# wu:fd55e12 – D-arabinitol 2-dehydrogenase [ribulose-forming] in Danio rerio [Q5BLE6]

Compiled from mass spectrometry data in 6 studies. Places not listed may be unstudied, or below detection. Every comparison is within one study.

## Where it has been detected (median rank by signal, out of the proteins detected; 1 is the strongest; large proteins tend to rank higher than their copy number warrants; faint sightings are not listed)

larva  no. 970 of 6000 (1 study)
liver  no. 1300 of 5200 (1 study)
larval trunk  no. 1400 of 5700 (1 study)
embryo  no. 2300 of 5700 (2 studies, 2200 to 2400)
sperm  no. 3200 of 4700 (1 study)